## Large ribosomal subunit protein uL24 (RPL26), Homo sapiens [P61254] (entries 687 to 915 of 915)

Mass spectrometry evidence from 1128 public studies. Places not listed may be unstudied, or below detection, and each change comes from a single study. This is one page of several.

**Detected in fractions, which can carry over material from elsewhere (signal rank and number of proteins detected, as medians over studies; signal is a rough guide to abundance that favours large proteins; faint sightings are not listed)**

HCT116 cells, nucleoli; #100 of 970 (1 study)
apoptotic bodies, extracellular vesicles; #160 of 2200 (1 study)
HEK293F cells, cytoplasm; #260 of 5700 (1 study)
SH-SY5Y cells, extracellular neuromelanin-like granules; #150 of 1900 (1 study)
liver, microsomes; #230 of 3800 (1 study)
myoblasts, membranes; #200 of 3000 (1 study)
vascular smooth muscle cells, extracellular vesicles; #230 of 3900 (1 study)
EBV B lymphoblastoid cells, cell surface; #200 of 2700 (1 study)
RPMI 8226 cells, cell surface; #200 of 2900 (2 studies, 140 to 260)
HEK293T cells, SDS-insoluble fraction; #63 of 280 (1 study)
SEM cells, cell surface; #190 of 2400 (1 study)
engineered vascular tissue, soluble extract; #350 of 8100 (1 study)
MCF7 cells, extracellular vesicles; #200 of 2600 (1 study)
breast cancer bone metastatic cells, Dact1 condensates; #130 of 1100 (1 study)
TOM-1 cells, cell surface; #190 of 2300 (1 study)
umbilical vein endothelial cells, mitochondria (Homo sapiens with Acinetobacter baumannii); #200 of 2600 (1 study)
MDA-MB-231 cells, cytosol; #260 of 4200 (1 study)
SUP-B15 cells, cell surface; #200 of 2300 (1 study)
RS4;11 cells, cell surface; #210 of 2600 (1 study)
MDA-MB-231 cells, extracellular vesicles; #180 of 1900 (2 studies, 130 to 240)
RPE-1 cells, cell-derived extracellular matrix; #150 of 1200 (1 study)
NGP cells, plasma membrane; #330 of 5500 (1 study)
A549 cells, nucleus; #180 of 1500 (1 study)
stomach, ultrafiltrate below 10 kDa; #190 of 1700 (1 study)
NCCIT cells, membranes; #270 of 3400 (1 study)
Jurkat cells, extracellular vesicles; #300 of 4100 (2 studies, 260 to 340)
substantia nigra, neuromelanin granules; #200 of 1800 (1 study)
umbilical vein endothelial cells, mitochondria; #270 of 2900 (1 study)
pancreatic stellate cells, cell surface; #210 of 1800 (1 study)
A549 cells, late endosomes (Homo sapiens with Influenza A virus); #430 of 7200 (1 study)
KG-1a cells, SMA-resistant membranes; #260 of 2700 (1 study)
NLF cells, plasma membrane; #340 of 4300 (1 study)
T24 cells, extracellular matrix; #150 of 880 (1 study)
breast fibroblasts, extracellular vesicles; #230 of 1900 (1 study)
MDA-MB-231 cells, membranes; #360 of 4300 (1 study)
glioblastoma cells, mitochondria-associated membranes; #470 of 7500 (1 study)
REH cells, cell surface; #260 of 2300 (1 study)
HEK293T cells, extracellular vesicles; #270 of 2300 (4 studies, 130 to 670)
PNT2 cells, membranes; #310 of 3000 (1 study)
J82 cells, extracellular matrix; #120 of 430 (1 study)
MEG-01 cells, secretome; #280 of 2300 (1 study)
U2OS cells, nucleus; #230 of 1600 (1 study)
HEK293 cells, cytosol; #350 of 3500 (1 study)
U937 cells, culture medium; #280 of 2100 (1 study)
MIA PaCa-2 cells, cell surface; #230 of 1300 (1 study)
LoVo cells, extracellular vesicles; #280 of 2000 (1 study)
MRC-5 cells, membranes; #330 of 2800 (1 study)
SK-BR-3 cells, membranes; #310 of 2500 (1 study)
RPE1 cells, DNA-protein cross-links; #300 of 2200 (1 study)
K562 cells, extracellular vesicles; #270 of 1700 (2 studies, 170 to 370)
PANC-1 cells, cell surface; #250 of 1400 (1 study)
HEK293F cells, nucleus; #470 of 5100 (1 study)
liver, low-speed pellet; #400 of 3600 (1 study)
MIA PaCa-2 cells, membranes; #320 of 2300 (1 study)
HCT116 cells, nucleus; #450 of 4100 (2 studies, 320 to 590)
SH-SY5Y cells, plasma membrane; #490 of 4600 (1 study)
NCI-H358 cells in decellularized lung scaffold, extracellular matrix extract (Homo sapiens with Rattus norvegicus); #400 of 3000 (1 study)
HEK293 cells, mitochondria; #450 of 3400 (3 studies, 370 to 770)
HCT116 cells, membranes; #430 of 3100 (2 studies, 390 to 460)
fetal cortex cerebroids, cellular CHAPS-soluble fraction; #400 of 2700 (1 study)
HCT116 cells, cytoplasm; #460 of 3200 (1 study)
HEK293 cells, soluble fraction; #530 of 4300 (1 study)
IMR-5 cells, plasma membrane; #570 of 4500 (1 study)
KU812 cells, RNA-binding proteome; #330 of 1400 (1 study)
PC-3 cells, membranes; #610 of 4600 (1 study)
neuroblastoma xenograft, plasma membrane; #610 of 4300 (1 study)
HEK293T cells, mitochondria; #500 of 2800 (2 studies, 310 to 690)
lung adenocarcinoma cell lines, membranes; #470 of 2200 (1 study)
RL95-2 cells, extracellular vesicles; #380 of 1400 (1 study)
fetal cortex cerebroids, soluble ECM fraction; #540 of 2800 (1 study)
iPSC-derived astrocytes, extracellular vesicles (Homo sapiens with JC polyomavirus); #620 of 3600 (1 study)
liver, RIPA-insoluble fraction; #410 of 1600 (1 study)
MDA-MB-231 cells, culture medium; #580 of 3000 (1 study)
Kelly cells, plasma membrane; #610 of 3400 (1 study)
HEK293T cells, FUS droplets; #520 of 2400 (1 study)
NBL-S cells, plasma membrane; #740 of 4800 (1 study)
HEK293 cells, exported nanoparticle-condensate complexes; #550 of 2500 (1 study)
brain microvessels, microvessels; #460 of 1600 (1 study)
iPSC-derived motor neurons, synaptosomes; #660 of 3300 (1 study)
BJ fibroblasts, protein aggregates; #440 of 1500 (1 study)
SUIT-2 cells, culture medium; #520 of 1900 (1 study)
iPSC-derived cortical neurons, insoluble fraction; #690 of 3200 (1 study)
HAP1 cells, nucleus; #600 of 2400 (1 study)
Caco-2 cells, membranes; #640 of 2600 (1 study)
HT-29 cells, extracellular vesicles; #600 of 2300 (1 study)
PANC-1 cells, extracellular vesicles; #700 of 2500 (1 study)
iPSC-derived astrocytes, extracellular vesicles; #880 of 3600 (1 study)
K562 cells, lysosomes; #900 of 3700 (1 study)
P493-6 cells, membranes; #780 of 2700 (1 study)
HCT116 cells, mitochondria; #800 of 2700 (1 study)
pancreatic ductal adenocarcinoma cells, secretome; #900 of 3100 (1 study)
bronchial epithelial cells, mucus; #1100 of 4000 (1 study)
K562 cells, NP-40-soluble fraction; #1300 of 5400 (1 study)
Huh7 cells, cytoplasm; #1400 of 5700 (1 study)
SK-N-AS cells, plasma membrane; #1300 of 4400 (1 study)
retina, lysis buffer extract; #1300 of 4400 (1 study)
angular gyrus, sarkosyl-insoluble fraction; #2000 of 7500 (1 study)

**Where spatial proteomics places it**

ribosome; Flp-In 293 cells, U2OS cells, SGBS adipocytes, CFBE41o- cells
high-density nucleosol, including ribosome; HCC827 cells, MCF7 cells, NCI-H322 cells, U251 cells

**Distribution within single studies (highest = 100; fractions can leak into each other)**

thyroid cancer cells 100, kidney cancer cell lines 71, pleura cancer cell lines 69, biliary tract cancer cell lines 68, down to autonomic ganglia cancer cell lines 38
hepatocytes 100, liver sinusoidal endothelial cells 61, hepatic stellate cells 58, Kupffer cells 24
BEL-1 cells cell surface 100, KOPN-8 cells cell surface 87, SEM cells cell surface 64, TOM-1 cells cell surface 54, down to REH cells cell surface 37
epidermis 100, dermis 48, subcutis 46, stratum corneum 35
HEL92.1.7 cells 100, MOLM-13 cells 87, SD-1 cells 82, UT-7 cells 75, down to ML-2 cells 42
SU.86.86 cells 100, KYSE-270 cells 63, TT cells 48, COR-L24 cells 32
pancreatic stellate cells 100, PANC-1 and stellate cell co-culture 14, PANC-1 cells 14
fractions of HEK293T cells: microsomes 100, whole 20, REEP5-positive ER membrane vesicles 10
fractions of HEK293T cells: microsomes 100, SEC61b-positive ER membrane vesicles 31, whole 20

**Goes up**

gemcitabine plus JNK-IN-8 vs gemcitabine alone — human A375 melanoma cells — 1.6× (n=3)
CR-1-31-B (10 nM, 36 h) vs DMSO — human A375 melanoma cells — 1.5× (n=4)
EBV infection (2 days) vs uninfected — primary B cells isolated from human peripheral blood and cultured — 1.3× (n=3)
EBV infection (4 days) vs uninfected — primary B cells isolated from human peripheral blood and cultured — 1.6× (n=3)
EBV infection (7 days) vs uninfected — primary B cells isolated from human peripheral blood and cultured — 1.5× (n=3)
EBV infection (14 days) vs uninfected — primary B cells isolated from human peripheral blood and cultured — 1.4× (n=3)
EBV infection (28 days) vs uninfected — primary B cells isolated from human peripheral blood and cultured — 1.4× (n=3)
triple-negative breast tumor vs matched adjacent non-tumor tissue — surgically resected breast tissue from patients with triple-negative breast cancer — 1.8× (n=9)
96 h after BCR stimulation vs before stimulation — primary chronic lymphocytic leukemia B cells from peripheral blood of patients, cultured ex vivo — 7.5× (n=6)
MERS-CoV infection (24 h) vs mock — human Huh7 hepatoma cells — 1.4× (n=3)
iPSC 201B7 vs parental dermal fibroblasts — human induced pluripotent stem cells 201B7 vs human dermal fibroblasts HDF1388 in culture — 1.6× (n=3)
JC polyomavirus infection (day 14) vs mock infection — small extracellular vesicles from the supernatant of human iPSC-derived astrocytes — 1.8× (n=4)
JC polyomavirus infection (day 21) vs mock infection — small extracellular vesicles from the supernatant of human iPSC-derived astrocytes — 1.7× (n=4)
JC polyomavirus infection (day 28) vs mock infection — small extracellular vesicles from the supernatant of human iPSC-derived astrocytes — 1.7× (n=4)
day 21 of differentiation vs day 0 iPSCs — human Ff-I01 iPSCs differentiated into hepatocyte-like cells in 2D culture — 1.6× (n=3)
heat shock (1 h recovery) vs mock shock — NP-40-soluble proteins of human K562 cells — 1.5× (n=3)
heat shock (2 h recovery) vs mock shock — NP-40-soluble proteins of human K562 cells — 1.6× (n=3)
polyomavirus BK nephropathy vs stable graft function control — formalin-fixed paraffin-embedded kidney transplant biopsies from patients — quantified only in BK nephropathy (n=5, technical repeats)
hepatocellular carcinoma vs intrahepatic cholangiocarcinoma on normal liver — fresh-frozen tumour tissue from patients with liver or bile duct cancers — 1.9× (n=6)
severe alcohol-related hepatitis vs healthy liver — RIPA-insoluble protein fraction of human liver tissue — 2.1× (n=11)
CL1-5 cell line vs CL1-0 cell line — membrane proteins from human lung adenocarcinoma cell lines — 1.6× (n=3)
classical Hodgkin lymphoma cells vs small lymphocytic lymphoma cells — laser-microdissected cells from FFPE lymph node tissue of a patient with composite lymphoma — 2.6× (n=4, technical repeats)
stimulation (anti-CD3/CD28, IL-12, IL-18, 18 h) vs IL-2 only — IL-2 expanded human MAIT cells isolated from blood and cultured — 1.7× (n=4)
3T3-L1A-derived extracellular vesicles (2 µg/ml, 48 h) vs untreated — human MCF-7 breast cancer cells — 2.1× (n=9)
tamoxifen-resistant (TAMR) vs parental, both serum-starved and unstimulated — human MCF7 breast cancer cells — 1.9× (n=3)
WEHI-092 (6 h) vs DMSO — human MDA-MB-231 breast cancer cells — 1.6× (n=5)
cisplatin-induced drug-resistant cells vs parental — single human PC3 prostate cancer cells — 2.9× (n=72)
48 h after enzymatic dissociation vs undissociated monolayer — human induced pluripotent stem cell-derived retinal pigment epithelium monolayers — 1.5× (n=3)
psoriatic lesional skin vs healthy skin — skin biopsies of human volunteers and psoriasis patients — 1.9× (n=5)

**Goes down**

term vs second trimester gestation — extracellular vesicles isolated from human amniotic fluid — 1.5× (n=6)
prototypic OROV BeAn infection vs mock — brain organoids derived from human induced pluripotent stem cells — 2.9× (n=3)
novel reassortant OROV infection vs mock — brain organoids derived from human induced pluripotent stem cells — 2.2× (n=3)
TWS119 (7 µmol/L) vs DMSO — chronically stimulated human primary CD8+ T cells expanded in culture — 3.8× (n=3)
cortical organoids (BrainPhys medium) vs undifferentiated iPSCs — 10-week cortical organoids differentiated from human induced pluripotent stem cells vs human induced pluripotent stem cells (UCLiOO017-A-1 line) — 2.5× (n=3)
FBL knockdown vs scrambled control, 96 h — cultured human cells — 1.5× (n=3)
14 days of differentiation (PBS) vs undifferentiated — human neural stem cells differentiated in culture for 14 days vs human neural stem cells in culture — 1.7× (n=3)
neoplastic parenchyma vs histologically healthy acinar parenchyma — microdissected parenchymal regions of pancreas from pancreatic ductal adenocarcinoma patients — 2.5× (n=9)
heat shock vs control — crude chromatin fraction of human HEK293 cells — 1.7× (n=3)
chronic heat stress 39 °C for 4 days vs 37 °C, wild type — human HEK293T cells — 1.5× (n=3)
LYSET knockout vs wild type — lysosomes purified from human HEK293T cells — 1.8× (n=3)
25 µM mitragynine (24 h) vs DMSO vehicle — human HT-29 colorectal adenocarcinoma cells — quantified only in vehicle control (n=5)
poliovirus (3 h) vs mock — polysomes isolated from human Huh7 cells — 3.9× (n=3)
poliovirus (4 h) vs mock — polysomes isolated from human Huh7 cells — 2.8× (n=3)
day 7 vs day 0 of differentiation — human imBMEP-A immortalized bone marrow erythroid progenitor cells — 2× (n=8)
induced hepatocytes vs iPSCs, both control — induced hepatocytes differentiated from human iPSCs in culture vs human induced pluripotent stem cells — 1.5× (n=5)
Ngn2-induced neurons (18 days) vs hiPSCs — human hiPSC-derived Ngn2-induced neurons vs human hiPSCs — 3× (n=2)
differentiation time point 10 vs time point 1 — human iPSC-derived NGN2-induced glutamatergic neurons — 1.9× (n=2)
9 days of differentiation vs undifferentiated iPSCs — human iPSC-derived NGN2-induced glial-free excitatory neurons (igNeurons) differentiated from iPSCs — 2.5× (n=3)
day 40 neurons vs undifferentiated iPSCs — human iPSC-derived NGN2-induced glial-free excitatory neurons (igNeurons) differentiated from iPSCs — 6.8× (n=3)
day 7 of neuronal induction vs undifferentiated iPSCs — human iPSC-derived cells carrying doxycycline-inducible NGN2, cultured feeder-free — 1.9× (n=3)
day 14 of neuronal induction vs undifferentiated iPSCs — human iPSC-derived cells carrying doxycycline-inducible NGN2, cultured feeder-free — 1.8× (n=3)
day 17 of differentiation vs day 0 — human induced pluripotent stem cells differentiated into keratinocytes in culture — 1.9× (n=5)
apical-out suspension culture vs Matrigel culture, both in differentiation medium for 6 days — human jejunal enteroids derived from adult stem cells — 1.8× (n=4)
LIN28A shRNA knockdown vs scrambled shRNA — human imatinib-resistant ImR K562 cells transduced with shRNA — 1.3× (n=3)
differentiation day 1 (24 h) vs proliferating myoblasts (day -1) — immortalized human KM155C25 skeletal muscle satellite cells — 1.4× (n=3)
differentiation day 2 (48 h) vs proliferating myoblasts (day -1) — immortalized human KM155C25 skeletal muscle satellite cells — 1.4× (n=3)
differentiation day 3 (72 h) vs proliferating myoblasts (day -1) — immortalized human KM155C25 skeletal muscle satellite cells — 1.4× (n=3)
differentiation day 4 (96 h) vs proliferating myoblasts (day -1) — immortalized human KM155C25 skeletal muscle satellite cells — 1.5× (n=3)
day 15 of differentiation vs day 0, wild type — human LUHMES cells differentiated towards neurons in culture — 2.2× (n=3)
palbociclib (7 days) vs DMSO, in serum-containing medium — human MDA-MB-231 breast cancer cells — 1.5× (n=2)
palbociclib (7 days) vs DMSO, serum-free medium for the last 24 h — human MDA-MB-231 breast cancer cells — 1.3× (n=3)
palbociclib (7 days) vs DMSO — serum-free culture medium of human MDA-MB-231 breast cancer cells — 1.3× (n=3)
ONECUT2 induction with doxycycline vs uninduced — human NCI-H510 small cell lung cancer cells with doxycycline-inducible ONECUT2 — 1.5× (n=4)
3D neurosphere culture vs 2D monolayer culture — iPSC-derived neural stem cells from human donors — 1.4× (n=5)
day 21 neural stem cells vs day 0 iPSCs — 3D neural stem cell spheroids derived from human SBAD2 iPSCs by neural induction vs human SBAD2 induced pluripotent stem cells — 4× (n=5)
acinar cell carcinoma vs normal — formalin-fixed paraffin-embedded pancreas tissue from people — 2.2× (n=9)
pancreatoblastoma vs normal — formalin-fixed paraffin-embedded pancreas tissue from people — 2.2× (n=9)
pancreatic ductal adenocarcinoma vs normal — formalin-fixed paraffin-embedded pancreas tissue from people — 3.2× (n=9)
5 uM brequinar (24 h) vs DMSO — human PaTu-8902 pancreatic cancer cells — 1.5× (n=3)
500 nM brequinar (7 days) vs DMSO — human PaTu-8902 pancreatic cancer cells — 1.6× (n=3)
5 uM brequinar (7 days) vs DMSO — human PaTu-8902 pancreatic cancer cells — 2.1× (n=3)
500 nM brequinar (24 h) vs DMSO — human PaTu-8988T pancreatic cancer cells — 1.3× (n=3)
5 uM brequinar (24 h) vs DMSO — human PaTu-8988T pancreatic cancer cells — 1.5× (n=3)
retinoic acid in 10% FBS for 6 days vs undifferentiated — human SH-SY5Y neuroblastoma cells — 1.8× (n=3)
retinoic acid then retinoic acid plus TPA in 10% FBS for 6 days vs undifferentiated — human SH-SY5Y neuroblastoma cells — 2× (n=3)
retinoic acid in 3% FBS for 6 days vs undifferentiated — human SH-SY5Y neuroblastoma cells — 1.8× (n=3)
retinoic acid then retinoic acid plus TPA in 3% FBS for 6 days vs undifferentiated — human SH-SY5Y neuroblastoma cells — 1.8× (n=3)
periprosthetic joint infection vs non-infectious arthroplasty failure — sonicate fluid from arthroplasty components removed at revision surgery from people — 2.2× (n=24)
hypoxia vs normoxia, both at pH 7.4 — human SW1222 colorectal cancer cells — 2.1× (n=3)
PMA-differentiated M0 macrophages vs undifferentiated THP-1 monocytes — PMA-differentiated human THP-1 macrophages vs human THP-1 cells — 2.1× (n=3)
TNF plus Smac mimetic plus IDN-6556 (3 h) vs untreated — culture supernatant of human U937 cells — 3× (n=4)
TNF plus Smac mimetic plus IDN-6556 (7 h) vs untreated — culture supernatant of human U937 cells — 2.1× (n=4)
DON vs untreated — human U937 promonocytic cells — 1.3× (n=3)
DON plus prostratin vs untreated — human U937 promonocytic cells — 1.4× (n=3)
reconditioning with whole blood vs decellularized — tissue-engineered human veins — 1.5× (n=15)
aging vs control — human WI-38 fibroblast cells — 1.5×

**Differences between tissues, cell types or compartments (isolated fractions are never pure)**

late vs early endosomes, infected without amphotericin B — Homo sapiens A549 cells — 1.9× lower (n=3)
nucleus vs cytosol, resting cells — Homo sapiens CD4+ T cells — 3.5× lower (n=3)
membrane/organelle fraction vs cytosol, resting cells — Homo sapiens CD4+ T cells — 4.2× lower (n=3)
CD8+ T cells vs B cells — Homo sapiens — 1.6× higher (n=4)
nucleus vs cytoplasm in mock-infected cells — Homo sapiens cultured cells — 1.9× higher (n=4)
non-vesicular fraction vs small EVs — conditioned medium of human DiFi colorectal cancer cells grown in a 3D hollow-fiber bioreactor — quantified only in Non-vesicular (n=4)
fibroblastic foci vs IPF alveoli — laser-capture microdissected formalin-fixed lung tissue from humans — 1.5× higher (n=12)
nuclear fraction vs cytoplasmic fraction — Homo sapiens HEK293F cells — 1.6× lower (n=4)
microsomes vs cell lysate — human HEK293T cells expressing cleavable epitope-tagged REEP5 — 4.8× higher (n=3)
microsomes vs cell lysate — human HEK293T cells expressing cleavable epitope-tagged SEC61b — 4.9× higher (n=3)
30,000 g pellet vs 10,000 g pellet — extracellular vesicles from conditioned medium of human Jurkat cells — 1.7× lower (n=3)
monocytes vs CD8+ T cells — Homo sapiens — 1.7× lower (n=4)
nucleus vs whole cell input — human neural stem cells — 1.6× lower (n=4)
nucleus vs cytosol — human neural stem cells — 1.6× lower (n=4)
islets vs exocrine tissue, non-pregnant — Homo sapiens — 2.1× lower (n=6)
stroma vs tumor epithelium — Homo sapiens — 2.4× lower (n=15)
SCC-25 cells vs HSC-6 cells — Homo sapiens — 1.6× higher (n=3)
small extracellular vesicles vs cell lysate — human SW480 colorectal cancer cells — 5.7× lower (n=3)
large extracellular vesicles vs cell lysate — human SW480 colorectal cancer cells — 4.9× lower (n=3)
small membrane-bound remnants vs cell lysate — human SW480 colorectal cancer cells — 1.7× lower (n=3)
large extracellular vesicles vs cell lysate — human SW620 colorectal cancer cells — 17× lower (n=3)
fibroblast-like synoviocytes vs mesenchymal stromal cells — Homo sapiens — 2× lower (n=5)

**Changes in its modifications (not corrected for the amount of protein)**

K136 acetylation (P61254): HDAC3 knockout with catalytically inactive HDAC3 vs wild type — human HAP1 cells — 1.3× lower (n=3)
K63 acetylation (P61254): HDAC2 knockout with catalytically inactive HDAC2 vs wild type — human HAP1 cells — 1.6× lower (n=3)
K63 acetylation (P61254): HDAC3 knockout with catalytically inactive HDAC3 vs wild type — human HAP1 cells — 1.4× lower (n=3)
S12 phosphorylation (P61254): vvDD-IL2 vaccinia virus infection vs mock — human PANC-1 pancreatic carcinoma cells — 1.3× lower (n=4)
S32 phosphorylation (P61254): 30 min anti-IgM stimulation vs unstimulated, both with DMSO solvent — human BL-2 Burkitt lymphoma cells — 2× lower (n=2)
S32 phosphorylation (P61254): LB-100 (4 µM, 12 h) vs untreated — human SW-480 colorectal adenocarcinoma cells — 2.1× higher (n=4)
S9 phosphorylation (P61254): 10% serum (10 min) vs untreated — human DLD-1 cells — 6.3× lower (n=4)
T139 phosphorylation (P61254): 30 min anti-IgM stimulation vs unstimulated, both with DMSO solvent — human BL-2 Burkitt lymphoma cells — 1.4× higher (n=2)
T139 phosphorylation (P61254): vvDD-IL2 vaccinia virus infection vs mock — human PANC-1 pancreatic carcinoma cells — 4× higher (n=4)
T139 phosphorylation (P61254): USP7 inhibitor (2 h) vs untreated — human retinal pigment epithelial cells — 2.1× higher (n=3)
T139 phosphorylation (P61254): USP7 inhibitor (4 h) vs untreated — human retinal pigment epithelial cells — 2× higher (n=2)
T139 phosphorylation (P61254): okadaic acid vs untreated — human retinal pigment epithelial cells — 2.1× higher (n=3)
Y135 phosphorylation (P61254): 30 min anti-IgM stimulation vs unstimulated, both with DMSO solvent — human BL-2 Burkitt lymphoma cells — 2.9× higher (n=2)